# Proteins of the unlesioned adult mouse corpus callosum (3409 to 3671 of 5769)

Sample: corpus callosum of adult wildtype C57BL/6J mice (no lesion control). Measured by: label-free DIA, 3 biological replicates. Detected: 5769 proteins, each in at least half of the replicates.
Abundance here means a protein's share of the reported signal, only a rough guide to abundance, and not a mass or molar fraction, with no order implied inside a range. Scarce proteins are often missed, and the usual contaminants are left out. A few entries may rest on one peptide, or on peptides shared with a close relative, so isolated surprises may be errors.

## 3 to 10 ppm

| gene | description |
| --- | --- |
| Abcc8 | ATP-binding cassette, sub-family C (CFTR/MRP), member 8 |
| Actg2 | Actin, gamma-enteric smooth muscle |
| Adpgk | ADP-dependent glucokinase |
| Ago1 | Protein argonaute-1 |
| Akt1s1 | Proline-rich AKT1 substrate 1 |
| Anapc4 | Anaphase-promoting complex subunit 4 |
| Armcx3 | Armadillo repeat-containing X-linked protein 3 |
| Babam1 | BRISC and BRCA1-A complex member 1 |
| Bax | Apoptosis regulator BAX |
| Bcl2l2 | Bcl-2-like protein 2 |
| Becn1 | Beclin-1 |
| Brcc3 | Lys-63-specific deubiquitinase BRCC36 |
| Btf3l4 | Transcription factor BTF3 homolog 4 |
| C1qc | Complement C1q subcomponent subunit C |
| Capg | Macrophage-capping protein |
| Cbx5 | Chromobox protein homolog 5 |
| Ccar1 | Cell division cycle and apoptosis regulator protein 1 |
| Ccdc47 | PAT complex subunit CCDC47 |
| Ccdc51 | Mitochondrial potassium channel |
| Ccm2 | Cerebral cavernous malformations protein 2 homolog |
| Cdc16 | Cell division cycle protein 16 homolog |
| Cdc23 | Cell division cycle protein 23 homolog |
| Cdc42se2 | CDC42 small effector protein 2 |
| Cdc5l | Cell division cycle 5-like protein |
| Cfap418 | Cilia- and flagella-associated protein 418 |
| Chd3 | Chromodomain helicase DNA-binding protein 3 |
| Cldn12 | Claudin-12 |
| Clpx | ATP-dependent clpX-like chaperone, mitochondrial |
| Clvs2 | Clavesin-2 |
| Cmbl | Carboxymethylenebutenolidase homolog |
| Cnih4 | Protein cornichon homolog 4 |
| Cnnm2 | Metal transporter CNNM2 |
| Cnot9 | CCR4-NOT transcription complex subunit 9 |
| Commd10 | COMM domain-containing protein 10 |
| Commd9 | COMM domain-containing protein 9 |
| Coq5 | 2-methoxy-6-polyprenyl-1,4-benzoquinol methylase, mitochondrial |
| Cpne3 | Copine-3 |
| Cpsf7 | Cleavage and polyadenylation specificity factor subunit 7 |
| Cryzl2 | Quinone oxidoreductase-like protein 2 |
| Csk | Tyrosine-protein kinase CSK |
| Czib | CXXC motif containing zinc binding protein |
| Daglb | Diacylglycerol lipase-beta |
| Dars2 | Aspartate--tRNA ligase, mitochondrial |
| Ddhd1 | Phospholipase DDHD1 |
| Dennd11 | DENN domain-containing protein 11 |
| Denr | Density-regulated protein |
| Derl1 | Derlin-1 |
| Dhx36 | ATP-dependent DNA/RNA helicase DHX36 |
| Dnajc3 | DnaJ homolog subfamily C member 3 |
| Dpp7 | Dipeptidyl peptidase 2 |
| Dpy19l1 | Protein C-mannosyl-transferase DPY19L1 |
| Ehbp1 | EH domain-binding protein 1 |
| Eif2a | Eukaryotic translation initiation factor 2A |
| Eif5b | Eukaryotic translation initiation factor 5B |
| Elp2 | Elongator complex protein 2 |
| Emc8 | ER membrane protein complex subunit 8 |
| Eml4 | Echinoderm microtubule-associated protein-like 4 |
| Epg5 | Ectopic P granules protein 5 homolog |
| Epha5 | Ephrin type-A receptor 5 |
| Fam210a | Protein FAM210A |
| Fam234a | Protein FAM234A |
| Fam234b | Protein FAM234B |
| Fam98a | Protein FAM98A |
| Fhip1b | FHF complex subunit HOOK-interacting protein 1B |
| Fhip2a | FHF complex subunit HOOK interacting protein 2A |
| Fmn2 | Formin-2 |
| Focad | Focadhesin |
| Fto | Alpha-ketoglutarate-dependent dioxygenase FTO |
| Fundc2 | FUN14 domain-containing protein 2 |
| Gabra5 | Gamma-aminobutyric acid receptor subunit alpha-5 |
| Galk2 | N-acetylgalactosamine kinase |
| Garnl3 | GTPase-activating Rap/Ran-GAP domain-like protein 3 |
| Gbf1 | Golgi-specific brefeldin A-resistance guanine nucleotide exchange factor 1 |
| Gcat | 2-amino-3-ketobutyrate coenzyme A ligase, mitochondrial |
| Gga1 | ADP-ribosylation factor-binding protein GGA1 |
| Gjb6 | Gap junction beta-6 protein |
| Gmpr2 | GMP reductase 2 |
| GOLGA7B | Golgin subfamily A member 7B |
| Gpld1 | Phosphatidylinositol-glycan-specific phospholipase D |
| Gpr37 | Prosaposin receptor GPR37 |
| Gprin3 | G protein-regulated inducer of neurite outgrowth 3 |
| Gramd1b | Protein Aster-B |
| Gria4 | Glutamate receptor 4 |
| H1-1 | Histone H1.1 |
| H3c1 | Histone H3.1 |
| Herc2 | E3 ubiquitin-protein ligase HERC2 |
| Ier3ip1 | Immediate early response 3-interacting protein 1 |
| Il1rap | Interleukin-1 receptor accessory protein |
| Iqcb1 | IQ calmodulin-binding motif-containing protein 1 |
| Itch | E3 ubiquitin-protein ligase Itchy |
| Itsn2 | Intersectin-2 |
| Kazn | Kazrin |
| Kcnc2 | Voltage-gated potassium channel KCNC2 |
| Kctd21/Kctd1 | BTB/POZ domain-containing protein KCTD21 |
| Kctd8 | BTB/POZ domain-containing protein KCTD8 |
| Kifc2 | Kinesin-like protein KIFC2 |
| Kpna1 | Importin subunit alpha-5 |
| Lactb2 | Endoribonuclease LACTB2 |
| Lamp1 | Lysosome-associated membrane glycoprotein 1 |
| Limch1 | LIM and calponin homology domains-containing protein 1 |
| Lmo7 | LIM domain only 7 |
| Lrfn1 | Leucine-rich repeat and fibronectin type III domain-containing protein 1 |
| Lrrc4c | Leucine-rich repeat-containing protein 4C |
| Lrrfip2 | Leucine-rich repeat flightless-interacting protein 2 |
| Lrrtm3 | Leucine-rich repeat transmembrane neuronal protein 3 |
| Lsm8 | U6 snRNA-associated Sm-like protein LSm8 |
| Luc7l | Putative RNA-binding protein Luc7-like 1 |
| Luc7l2 | Putative RNA-binding protein Luc7-like 2 |
| Lzts3 | Leucine zipper putative tumor suppressor 3 |
| Magoh/Magohb | Protein mago nashi homolog |
| Map2k7 | Dual specificity mitogen-activated protein kinase kinase 7 |
| Mapk8 | Mitogen-activated protein kinase 8 |
| Mbnl2 | Muscleblind-like protein 2 |
| Micos10 | MICOS complex subunit Mic10 |
| Miga2 | Mitoguardin 2 |
| Minpp1 | Multiple inositol polyphosphate phosphatase 1 |
| Mios | GATOR2 complex protein MIOS |
| Mipep | Mitochondrial intermediate peptidase |
| Mob1b/Mob1a | MOB kinase activator 1B |
| Mprip | Myosin phosphatase Rho-interacting protein |
| Mpv17 | Mitochondrial inner membrane protein Mpv17 |
| Mrpl1 | Large ribosomal subunit protein uL1m |
| Mrpl15 | Large ribosomal subunit protein uL15m |
| Mrpl39 | Large ribosomal subunit protein mL39 |
| Mrpl49 | Large ribosomal subunit protein mL49 |
| Mrps21 | Small ribosomal subunit protein bS21m |
| Mrps35 | Small ribosomal subunit protein mS35 |
| Mrps5 | Small ribosomal subunit protein uS5m |
| Mrps7 | Small ribosomal subunit protein uS7m |
| Msrb2 | Methionine-R-sulfoxide reductase B2, mitochondrial |
| Mta3 | Metastasis-associated protein MTA3 |
| Mtmr12 | Myotubularin-related protein 12 |
| Mtres1 | Mitochondrial transcription rescue factor 1 |
| Mvb12b | Multivesicular body subunit 12B |
| Myl6b | Myosin light chain 6B |
| Nat14 | Probable N-acetyltransferase 14 |
| Ndufaf1 | Complex I intermediate-associated protein 30, mitochondrial |
| Ndufaf5 | Arginine-hydroxylase NDUFAF5, mitochondrial |
| Npc1 | NPC intracellular cholesterol transporter 1 |
| Npc2 | NPC intracellular cholesterol transporter 2 |
| Nqo1 | NAD(P)H dehydrogenase [quinone] 1 |
| Nras | GTPase NRas |
| Nrp1 | Neuropilin-1 |
| Ntng2 | Netrin-G2 |
| Nudt13 | NAD(P)H pyrophosphatase NUDT13, mitochondrial |
| Nup214 | Nuclear pore complex protein Nup214 |
| Nxf1 | Nuclear RNA export factor 1 |
| Opalin | Opalin |
| Osbp2 | Oxysterol-binding protein 2 |
| Osbpl2 | Oxysterol-binding protein-related protein 2 |
| Ostf1 | Osteoclast-stimulating factor 1 |
| Parva | Alpha-parvin |
| Pcdh10 | Protocadherin 10 |
| Pcdh7 | Protocadherin 7 |
| Pcmtd1 | Protein-L-isoaspartate O-methyltransferase domain-containing protein 1 |
| Pcnp | PEST proteolytic signal-containing nuclear protein |
| Pde6d | Retinal rod rhodopsin-sensitive cGMP 3',5'-cyclic phosphodiesterase subunit delta |
| Pex11b | Peroxisomal membrane protein 11B |
| Pex5 | Peroxisomal targeting signal 1 receptor |
| Pgk2 | Phosphoglycerate kinase 2 |
| Pip5k1a | Phosphatidylinositol 4-phosphate 5-kinase type-1 alpha |
| Pisd | Phosphatidylserine decarboxylase proenzyme, mitochondrial |
| Plgrkt | Plasminogen receptor (KT) |
| Podxl2 | Podocalyxin-like protein 2 |
| Porcn | Protein-serine O-palmitoleoyltransferase porcupine |
| Ppif | Peptidyl-prolyl cis-trans isomerase F, mitochondrial |
| Ppm1g | Protein phosphatase 1G |
| Ppox | Protoporphyrinogen oxidase |
| Ppp1r12c | Protein phosphatase 1 regulatory subunit 12C |
| Ppp4r4 | Serine/threonine-protein phosphatase 4 regulatory subunit 4 |
| Prr7 | Proline-rich protein 7 |
| Prrc2a | Protein PRRC2A |
| Prrc2c | Protein PRRC2C |
| Psmf1 | Proteasome inhibitor PI31 subunit |
| Ptdss1 | Phosphatidylserine synthase 1 |
| Ptpn1 | Tyrosine-protein phosphatase non-receptor type 1 |
| Ptprn | Receptor-type tyrosine-protein phosphatase-like N |
| Q9D9H8 | Mitochondrial protein C2orf69 homolog |
| Qrsl1 | Glutamyl-tRNA(Gln) amidotransferase subunit A, mitochondrial |
| Rab2b | Ras-related protein Rab-2B |
| Rab33a | Ras-related protein Rab-33A |
| Ralb | Ras-related protein Ral-B |
| Ralbp1 | RalA-binding protein 1 |
| Ranbp6 | Ran-binding protein 6 |
| Rbm25 | RNA-binding protein 25 |
| Rbsn | Rabenosyn-5 |
| Reep2 | Receptor expression-enhancing protein 2 |
| Rell2 | RELT-like protein 2 |
| Retreg3 | Reticulophagy regulator 3 |
| Rfk | Riboflavin kinase |
| Rgs10 | Regulator of G-protein signaling 10 |
| Rhoc | Rho-related GTP-binding protein RhoC |
| Rilpl1 | RILP-like protein 1 |
| Rims3 | Regulating synaptic membrane exocytosis protein 3 |
| Ripor1 | Rho family-interacting cell polarization regulator 1 |
| Rps29 | Small ribosomal subunit protein uS14 |
| Rps6ka5 | Ribosomal protein S6 kinase alpha-5 |
| Rtn4r | Reticulon-4 receptor |
| Scfd2 | Sec1 family domain-containing protein 2 |
| Scly | Selenocysteine lyase |
| Scoc | Short coiled-coil protein |
| Scrn2 | Secernin-2 |
| Sdc4 | Syndecan-4 |
| Sel1l | Protein sel-1 homolog 1 |
| Selenof | Selenoprotein F |
| Sema4d | Semaphorin-4D |
| Serpina1d | Alpha-1-antitrypsin 1-4 |
| Slc18a2 | Synaptic vesicular amine transporter |
| Slc22a23 | Solute carrier family 22 member 23 |
| Slc25a40 | Mitochondrial glutathione transporter SLC25A40 |
| Slc2a13 | Proton myo-inositol cotransporter |
| Slc30a9 | Proton-coupled zinc antiporter SLC30A9, mitochondrial |
| Slc39a12 | Zinc transporter ZIP12 |
| Slitrk1 | SLIT and NTRK-like protein 1 |
| Smarca4 | SWI/SNF-related matrix-associated actin-dependent regulator of chromatin subfamily A member 4 |
| Smcr8 | Guanine nucleotide exchange protein SMCR8 |
| Snrnp40 | U5 small nuclear ribonucleoprotein 40 kDa protein |
| Snx15 | Sorting nexin-15 |
| Sos1 | Son of sevenless homolog 1 |
| Spock1 | Testican-1 |
| Spryd7 | SPRY domain-containing protein 7 |
| Sqstm1 | Sequestosome-1 |
| Srprb | Signal recognition particle receptor subunit beta |
| Ssbp1 | Single-stranded DNA-binding protein, mitochondrial |
| Ssrp1 | FACT complex subunit SSRP1 |
| Stard10 | START domain-containing protein 10 |
| Stim2 | Stromal interaction molecule 2 |
| Strada | STE20-related kinase adapter protein alpha |
| Strbp | Spermatid perinuclear RNA-binding protein |
| Stx8 | Syntaxin-8 |
| Svip | Small VCP/p97-interacting protein |
| Syt11 | Synaptotagmin-11 |
| Tbc1d9b | TBC1 domain family member 9B |
| Tecpr2 | Tectonin beta-propeller repeat-containing 2 |
| Tex2 | Testis-expressed protein 2 |
| Thrap3 | Thyroid hormone receptor-associated protein 3 |
| Timm23 | Mitochondrial import inner membrane translocase subunit Tim23 |
| Tinagl1 | Tubulointerstitial nephritis antigen-like |
| Tmco1 | Calcium load-activated calcium channel |
| Tmem151a | Transmembrane protein 151A |
| Tmem178b | Transmembrane protein 178B |
| Tomm20 | Mitochondrial import receptor subunit TOM20 homolog |
| Top1 | DNA topoisomerase 1 |
| Tpm2 | Tropomyosin beta chain |
| Traf3 | TNF receptor-associated factor 3 |
| Trappc2 | Trafficking protein particle complex subunit 2 |
| Tspan9 | Tetraspanin-9 |
| Tusc3 | Dolichyl-diphosphooligosaccharide--protein glycosyltransferase subunit TUSC3 |
| Ube2q1 | Ubiquitin-conjugating enzyme E2 Q1 |
| Ube2v2 | Ubiquitin-conjugating enzyme E2 variant 2 |
| Ube3b | Ubiquitin-protein ligase E3B |
| Ubr1 | E3 ubiquitin-protein ligase UBR1 |
| Ubxn7 | UBX domain-containing protein 7 |
| Ufl1 | E3 UFM1-protein ligase 1 |
| Upf2 | Regulator of nonsense transcripts 2 |
| Usp10 | Ubiquitin carboxyl-terminal hydrolase 10 |
| Vipas39 | Spermatogenesis-defective protein 39 homolog |
| Vmp1 | Vacuole membrane protein 1 |
| Vps13d | Vacuolar protein sorting 13D |
| Washc4 | WASH complex subunit 4 |
| Wdr45b | WD repeat domain phosphoinositide-interacting protein 3 |
| Wdr91 | WD repeat-containing protein 91 |
| Zzef1 | Zinc finger ZZ-type and EF-hand domain-containing protein 1 |